**Mog (Myelin-oligodendrocyte glycoprotein), Rattus norvegicus**

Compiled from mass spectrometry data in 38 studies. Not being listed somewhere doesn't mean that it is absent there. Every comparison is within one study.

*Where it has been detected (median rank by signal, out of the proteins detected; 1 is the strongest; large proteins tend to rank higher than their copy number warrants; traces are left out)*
• trigeminal ganglion [#37 of 4800 (1 study)]
• spinal cord [#44 of 4900 (5 studies, 15 to 120)]
• cerebral cortex [#140 of 3900 (1 study)]
• spinal dorsal horn [#100 of 1700 (1 study)]
• neocortex [#150 of 3300 (1 study)]
• nucleus accumbens [#210 of 5900 (2 studies, 96 to 320)]
• lateral septum [#210 of 3800 (1 study)]
• brain [#230 of 3100 (8 studies, middle half 120 to 370)]
• hippocampus [#360 of 4000 (11 studies, middle half 170 to 460)]
• frontal cortex [#560 of 5800 (2 studies, 240 to 880)]
• medial amygdala [#560 of 4500 (1 study)]
• medial prefrontal cortex [#1000 of 4500 (1 study)]
• cochlea [#800 of 2000 (1 study)]
• oligodendrocyte precursor cells [#1400 of 3400 (1 study)]
• cerebellar white matter [#2000 of 4900 (1 study)]

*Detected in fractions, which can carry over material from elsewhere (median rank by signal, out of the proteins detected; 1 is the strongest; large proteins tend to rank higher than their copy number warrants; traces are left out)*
• striatum, membranes [#380 of 2400 (1 study)]
• hippocampus, synaptoneurosomes [#510 of 3800 (1 study)]
• frontal cortex, synaptosomes [#1000 of 6700 (1 study)]

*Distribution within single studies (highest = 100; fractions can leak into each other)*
• brain 100

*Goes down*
• NHE6 knockout vs wild type [hippocampus of 8.5-month-old male rats]: 3.8× (n=7)

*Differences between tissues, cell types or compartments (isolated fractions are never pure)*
• synaptic vesicle fraction vs synaptosome fraction [Rattus norvegicus brain]: 3.4× lower (n=3)
• brain vs liver [Rattus norvegicus]: quantified only in brain (n=3)
• liver vs brain [Rattus norvegicus]: quantified only in brain (n=8, technical repeats)